## Transmembrane protein 115 homolog (YOL107W), Saccharomyces cerevisiae

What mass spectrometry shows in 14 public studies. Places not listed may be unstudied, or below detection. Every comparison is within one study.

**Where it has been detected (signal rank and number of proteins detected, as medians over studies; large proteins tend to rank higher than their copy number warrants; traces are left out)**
cultured cells	rank 2600 of 4200 (9 studies, middle half 2300 to 2800)

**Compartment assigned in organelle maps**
Golgi apparatus	yeast cells

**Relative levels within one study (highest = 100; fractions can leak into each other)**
fractions of cultured cells: 24,000 g pellet 100, 12,000 g pellet 81, 78,000 g pellet 46, 6,000 g pellet 34, down to 1,000 g pellet 18

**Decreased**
spe1 deletion vs wild type, both under 6 h nitrogen starvation [Saccharomyces cerevisiae BY4741 yeast cells]: 1.9× (n=4)
desiccated and rehydrated soluble fraction vs total lysate [clarified lysate of Saccharomyces cerevisiae BY4742 cells from log-phase culture]: 2.1× (n=3)

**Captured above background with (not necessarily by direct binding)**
Tpk2-TurboID pull-down vs wild type without TurboID [streptavidin pull-downs from Saccharomyces cerevisiae cells]: quantified only in Tpk2-TurboID (n=2)